## Streptomyces coelicolor dxs1 (1-deoxy-D-xylulose-5-phosphate synthase 1) [Q9X7W3]

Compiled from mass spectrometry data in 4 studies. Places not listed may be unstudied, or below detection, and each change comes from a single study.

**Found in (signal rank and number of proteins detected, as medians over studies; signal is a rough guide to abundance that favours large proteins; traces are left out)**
cultured cells	rank 1200 of 1800 (3 studies, 480 to 1200)

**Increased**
Streptomyces coelicolor colonies grown on SFM agar; strain 2H1I vs wild type: 1.6x (n=3)
Streptomyces coelicolor colonies grown on SFM agar; strain 8H1B vs wild type: 1.7x (n=3)
Streptomyces coelicolor colonies grown on SFM agar; strain 9H1A vs wild type: 2.1x (n=3)
Streptomyces coelicolor colonies grown on SFM agar; strain 9H1B vs wild type: 1.9x (n=3)
Streptomyces coelicolor A3(2) scbA deletion strains grown on solid 79NG medium; atrA overexpression vs empty vector, both in scbA deletion strain, 27 h: 2.2x (n=3)